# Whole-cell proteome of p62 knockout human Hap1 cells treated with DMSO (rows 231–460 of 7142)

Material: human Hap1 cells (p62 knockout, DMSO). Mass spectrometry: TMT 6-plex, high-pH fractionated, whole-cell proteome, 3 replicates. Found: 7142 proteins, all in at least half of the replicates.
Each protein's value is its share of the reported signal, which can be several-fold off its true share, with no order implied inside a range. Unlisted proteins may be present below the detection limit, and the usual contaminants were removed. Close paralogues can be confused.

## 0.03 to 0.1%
ABCF1 – ATP-binding cassette sub-family F member 1
ACACA – Acetyl-CoA carboxylase 1
ACIN1 – Apoptotic chromatin condensation inducer in the nucleus
ACO2 – Aconitate hydratase, mitochondrial
ACTN1 – Alpha-actinin-1
AIFM1 – Apoptosis-inducing factor 1, mitochondrial
AP2B1 – AP-2 complex subunit beta
AP3D1 – AP-3 complex subunit delta-1
ARCN1 – Coatomer subunit delta
ATAD3B – ATPase family AAA domain-containing protein 3B
ATIC – Bifunctional purine biosynthesis protein ATIC
ATP5F1C – ATP synthase F(1) complex subunit gamma, mitochondrial
ATP6V1A – V-type proton ATPase catalytic subunit A
ATXN2L – Ataxin-2-like protein
BANF1 – Barrier-to-autointegration factor
BCLAF1 – Bcl-2-associated transcription factor 1
BMS1 – Ribosome biogenesis protein BMS1 homolog
BOD1L1 – Biorientation of chromosomes in cell division protein 1-like 1
CAD – Multifunctional protein CAD
CAND1 – Cullin-associated NEDD8-dissociated protein 1
CAP1 – Adenylyl cyclase-associated protein 1
CCDC47 – PAT complex subunit CCDC47
CDC37 – Hsp90 co-chaperone Cdc37
CDC5L – Cell division cycle 5-like protein
CDV3 – Protein CDV3 homolog
CENPF – Centromere protein F
CNN3 – Calponin-3
COPB1 – Coatomer subunit beta
COPB2 – Coatomer subunit beta'
CORO1C – Coronin-1C
COX4I1 – Cytochrome c oxidase subunit 4 isoform 1, mitochondrial
CSDE1 – Cold shock domain-containing protein E1
CTNNA1 – Catenin alpha-1
CUL4B – Cullin-4B
DARS1 – Aspartate--tRNA ligase, cytoplasmic
DBN1 – Drebrin
DDX1 – ATP-dependent RNA helicase DDX1
DDX17 – Probable ATP-dependent RNA helicase DDX17
DDX23 – Probable ATP-dependent RNA helicase DDX23
DDX24 – ATP-dependent RNA helicase DDX24
DDX39B – Spliceosome RNA helicase DDX39B
DDX3X – ATP-dependent RNA helicase DDX3X
DEK – Protein DEK
DIAPH1 – Protein diaphanous homolog 1
DPYSL2 – Dihydropyrimidinase-related protein 2
ECPAS – Proteasome adapter and scaffold protein ECM29
EEF1A2 – Elongation factor 1-alpha 2
EIF2S1 – Eukaryotic translation initiation factor 2 subunit 1
EIF2S2 – Eukaryotic translation initiation factor 2 subunit 2
EIF2S3/EIF2S3B – Eukaryotic translation initiation factor 2 subunit 3
EIF3C/EIF3CL – Eukaryotic translation initiation factor 3 subunit C
EIF3E – Eukaryotic translation initiation factor 3 subunit E
EIF3L – Eukaryotic translation initiation factor 3 subunit L
EIF4G2 – Eukaryotic translation initiation factor 4 gamma 2
EIF5A/EIF5AL1 – Eukaryotic translation initiation factor 5A-1
EPB41L2 – Band 4.1-like protein 2
EPB41L3 – Band 4.1-like protein 3
ESYT1 – Extended synaptotagmin-1
FLNC – Filamin-C
FSCN1 – Fascin
FXR1 – RNA-binding protein FXR1
G3BP1 – Ras GTPase-activating protein-binding protein 1
GANAB – Neutral alpha-glucosidase AB
GART – Trifunctional purine biosynthetic protein adenosine-3
GLG1 – Golgi apparatus protein 1
GMPS – GMP synthase [glutamine-hydrolyzing]
GOT2 – Aspartate aminotransferase, mitochondrial
GPC4 – Glypican-4
GPI – Glucose-6-phosphate isomerase
GSPT1/GSPT2 – Eukaryotic peptide chain release factor GTP-binding subunit ERF3A
GTPBP4 – GTP-binding protein 4
H0YHG0 – DnaJ homolog subfamily C member 14
HADHA – Trifunctional enzyme subunit alpha, mitochondrial
HCFC1 – Host cell factor 1
HDAC1 – Histone deacetylase 1
HEATR1 – HEAT repeat-containing protein 1
HK1 – Hexokinase-1
HMGB3 – High mobility group protein B3
HMMR – Hyaluronan mediated motility receptor
HNRNPDL – Heterogeneous nuclear ribonucleoprotein D-like
HNRNPF – Heterogeneous nuclear ribonucleoprotein F
HNRNPR – Heterogeneous nuclear ribonucleoprotein R
HP1BP3 – Heterochromatin protein 1-binding protein 3
HSPA4L – Heat shock 70 kDa protein 4L
HSPB1 – Heat shock protein beta-1
HYOU1 – Hypoxia up-regulated protein 1
IARS1 – Isoleucine--tRNA ligase, cytoplasmic
IGF2BP1 – Insulin-like growth factor 2 mRNA-binding protein 1
IK – Protein Red
IMPDH2 – Inosine-5'-monophosphate dehydrogenase 2
IPO7 – Importin-7
KHDRBS1 – KH domain-containing, RNA-binding, signal transduction-associated protein 1
KLC1 – Kinesin light chain 1
KPNA2 – Importin subunit alpha-1
LAP3 – Cytosol aminopeptidase
LARP1 – La-related protein 1
LARS1 – Leucine--tRNA ligase, cytoplasmic
LDHA – L-lactate dehydrogenase A chain
LONP1 – Lon protease homolog, mitochondrial
LYAR – Cell growth-regulating nucleolar protein
MACROH2A1 – Core histone macro-H2A.1
MCM2 – DNA replication licensing factor MCM2
MCM3 – DNA replication licensing factor MCM3
MCM4 – DNA replication licensing factor MCM4
MCM6 – DNA replication licensing factor MCM6
MCM7 – DNA replication licensing factor MCM7
MDH1 – Malate dehydrogenase, cytoplasmic
MSH2 – DNA mismatch repair protein Msh2
MSH6 – DNA mismatch repair protein Msh6
MTREX – Exosome RNA helicase MTR4
MYBBP1A – Myb-binding protein 1A
NARS1 – Asparagine--tRNA ligase, cytoplasmic
NAT10 – RNA cytidine acetyltransferase
NCAPD2 – Condensin complex subunit 1
NOP2 – 28S rRNA (cytosine(4447)-C(5))-methyltransferase
NOP58 – Nucleolar protein 58
NPEPPS – Puromycin-sensitive aminopeptidase
NUDC – Nuclear migration protein nudC
NUP153 – Nuclear pore complex protein Nup153
NUP210 – Nuclear pore membrane glycoprotein 210
NUP93 – Nuclear pore complex protein Nup93
NUP98 – Nuclear pore complex protein Nup98-Nup96
OPA1 – Dynamin-like GTPase OPA1, mitochondrial
PAICS – Bifunctional phosphoribosylaminoimidazole carboxylase/phosphoribosylaminoimidazole succinocarboxamide synthetase
PDCD11 – Protein RRP5 homolog
PDCD6IP – Programmed cell death 6-interacting protein
PDS5A – Sister chromatid cohesion protein PDS5 homolog A
PFKP – ATP-dependent 6-phosphofructokinase, platelet type
PFN1 – Profilin-1
PNN – Pinin
POLA1 – DNA polymerase alpha catalytic subunit
POLR2B – DNA-directed RNA polymerase II subunit RPB2
POR – NADPH--cytochrome P450 reductase
PPIB – Peptidyl-prolyl cis-trans isomerase B
PPP2R1A – Serine/threonine-protein phosphatase 2A 65 kDa regulatory subunit A alpha isoform
PRMT1 – Protein arginine N-methyltransferase 1
PRPF3 – U4/U6 small nuclear ribonucleoprotein Prp3
PRPF40A – Pre-mRNA-processing factor 40 homolog A
PRPF6 – Pre-mRNA-processing factor 6
PSMC1 – 26S proteasome regulatory subunit 4
PSMC2 – 26S proteasome regulatory subunit 7
PSMC3 – 26S proteasome regulatory subunit 6A
PSMC5 – 26S proteasome regulatory subunit 8
PSMD1 – 26S proteasome non-ATPase regulatory subunit 1
PSMD2 – 26S proteasome non-ATPase regulatory subunit 2
PSMD3 – 26S proteasome non-ATPase regulatory subunit 3
PUF60 – Poly(U)-binding-splicing factor PUF60
PYGL – Glycogen phosphorylase, liver form
RAB1B/RAB1C – Ras-related protein Rab-1B
RAB7A – Ras-related protein Rab-7a
RANGAP1 – Ran GTPase-activating protein 1
RARS1 – Arginine--tRNA ligase, cytoplasmic
RBBP6 – E3 ubiquitin-protein ligase RBBP6
RBM28 – RNA-binding protein 28
RCC2 – Protein RCC2
RHOA – Transforming protein RhoA
RPA1 – Replication protein A 70 kDa DNA-binding subunit
RPL10 – Large ribosomal subunit protein uL16
RPL10A – Large ribosomal subunit protein uL1
RPL13 – Large ribosomal subunit protein eL13
RPL13A – Large ribosomal subunit protein uL13
RPL18A – Large ribosomal subunit protein eL20
RPL23 – Large ribosomal subunit protein uL14
RPL23A – Large ribosomal subunit protein uL23
RPL32 – Large ribosomal subunit protein eL32
RPL38 – Large ribosomal subunit protein eL38
RPL7 – Large ribosomal subunit protein uL30
RPLP2 – Large ribosomal subunit protein P2
RPN2 – Dolichyl-diphosphooligosaccharide--protein glycosyltransferase subunit 2
RPS6 – Small ribosomal subunit protein eS6
RPSA – Small ribosomal subunit protein uS2
RRM1 – Ribonucleoside-diphosphate reductase large subunit
RRP12 – RRP12-like protein
RRP1B – Ribosomal RNA processing protein 1 homolog B
RTCB – RNA-splicing ligase RtcB homolog
RUVBL1 – RuvB-like 1
RUVBL2 – RuvB-like 2
SAE1 – SUMO-activating enzyme subunit 1
SART1 – U4/U6.U5 tri-snRNP-associated protein 1
SCRIB – Protein scribble homolog
SEC31A – Protein transport protein Sec31A
SEC63 – Translocation protein SEC63 homolog
SERPINH1 – Serpin H1
SET – Protein SET
SF3A1 – Splicing factor 3A subunit 1
SF3B3 – Splicing factor 3B subunit 3
SLC25A13 – Electrogenic aspartate/glutamate antiporter SLC25A13, mitochondrial
SLC25A3 – Solute carrier family 25 member 3
SLC25A5 – ADP/ATP translocase 2
SLC3A2 – Amino acid transporter heavy chain SLC3A2
SMARCA4 – SWI/SNF-related matrix-associated actin-dependent regulator of chromatin subfamily A member 4
SMCHD1 – Structural maintenance of chromosomes flexible hinge domain-containing protein 1
SON – Protein SON
SRPRA – Signal recognition particle receptor subunit alpha
SRRM2 – Serine/arginine repetitive matrix protein 2
SRRT – Serrate RNA effector molecule homolog
SRSF1 – Serine/arginine-rich splicing factor 1
SSRP1 – FACT complex subunit SSRP1
ST13/ST13P5/ST13P4 – Hsc70-interacting protein
STMN1 – Stathmin
STRAP – Serine-threonine kinase receptor-associated protein
SUGT1 – Protein SGT1 homolog
TBCA – Tubulin-specific chaperone A
TCEA1 – Transcription elongation factor A protein 1
TJP1 – Tight junction protein 1
TMX1 – Thioredoxin-related transmembrane protein 1
TNKS1BP1 – 182 kDa tankyrase-1-binding protein
TOMM40 – Mitochondrial import receptor subunit TOM40 homolog
TPI1 – Triosephosphate isomerase
TRAP1 – Heat shock protein 75 kDa, mitochondrial
TRIP12 – E3 ubiquitin-protein ligase TRIP12
TTC1 – Tetratricopeptide repeat protein 1
TUBA1B – Tubulin alpha-1B chain
TUBB2A – Tubulin beta-2A chain
TUFM – Elongation factor Tu, mitochondrial
TXLNA – Alpha-taxilin
UBAP2L – Ubiquitin-associated protein 2-like
UBR4 – E3 ubiquitin-protein ligase UBR4
USO1 – General vesicular transport factor p115
USP7 – Ubiquitin carboxyl-terminal hydrolase 7
UTP14A – U3 small nucleolar RNA-associated protein 14 homolog A
UTP20 – Small subunit processome component 20 homolog
VAPA – Vesicle-associated membrane protein-associated protein A
VARS1 – Valine--tRNA ligase
WDHD1 – WD repeat and HMG-box DNA-binding protein 1
WDR1 – WD repeat-containing protein 1
XRN2 – 5'-3' exoribonuclease 2
YARS1 – Tyrosine--tRNA ligase, cytoplasmic
ZC3H15 – Zinc finger CCCH domain-containing protein 15
ZNF638 – Zinc finger protein 638